## Myelin expression factor 2 (myef2) in Xenopus tropicalis

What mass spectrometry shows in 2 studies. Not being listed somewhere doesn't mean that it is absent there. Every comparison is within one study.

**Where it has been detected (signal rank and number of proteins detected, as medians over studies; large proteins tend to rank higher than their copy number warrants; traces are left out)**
toe tip with claw  rank 570 of 2100 (1 study)
toe tip  rank 700 of 2300 (1 study)
back skin  rank 1000 of 2100 (1 study)
embryo  rank 1100 of 1900 (1 study)

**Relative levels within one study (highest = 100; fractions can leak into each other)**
toe tip with claw 100, toe tip 61, back skin 29

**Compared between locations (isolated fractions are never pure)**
clawed inner toe tips vs back skin, in Xenopus tropicalis: 3.4× higher (n=3)